# Hydrophobic metabolites in raw Russet potato (Solanum tuberosum) tubers

Raw Russet potatoes from grocery stores were cut up, freeze-dried and ground to powder. Non-polar metabolites were profiled by reversed-phase liquid chromatography–mass spectrometry in positive ion mode.

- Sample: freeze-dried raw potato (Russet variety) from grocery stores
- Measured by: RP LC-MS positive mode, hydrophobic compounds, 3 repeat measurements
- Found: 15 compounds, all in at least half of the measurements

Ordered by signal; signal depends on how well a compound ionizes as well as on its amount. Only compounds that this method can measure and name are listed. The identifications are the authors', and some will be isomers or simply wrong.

{"Compound": "MGDG 18:2/18:3 (tentative)", "Seen in": "3/3"}
{"Compound": "MGDG 18:2_18:2 (tentative)", "Seen in": "3/3"}
{"Compound": "DGDG 18:2_18:2 (tentative)", "Seen in": "3/3"}
{"Compound": "PA 18:2_18:2 (tentative)", "Seen in": "3/3"}
{"Compound": "PA 16:0_18:2 (tentative)", "Seen in": "3/3"}
{"Compound": "DGDG 18:2/18:3 (tentative)", "Seen in": "3/3"}
{"Compound": "DGDG 16:0/18:2 (tentative)", "Seen in": "3/3"}
{"Compound": "PA 18:2_18:3 (tentative)", "Seen in": "3/3"}
{"Compound": "PA 16:0_18:3 (tentative)", "Seen in": "3/3"}
{"Compound": "MGDG 16:0_18:2 (tentative)", "Seen in": "3/3"}
{"Compound": "PA 18:1_18:2 (tentative)", "Seen in": "3/3"}
{"Compound": "PA 18:3_18:3 (tentative)", "Seen in": "3/3"}
{"Compound": "PA 16:0_18:1", "Seen in": "2/3"}
{"Compound": "13-HODE or 9-HODE", "Seen in": "3/3"}
{"Compound": "Heme", "Seen in": "3/3"}

Galactolipids (MGDG and DGDG), the typical lipids of plastid membranes, dominate the list, and most carry linoleate or linolenate chains. Phosphatidic acids are also abundant, and in potato tuber these can partly come from phospholipase D acting after the tissue is cut.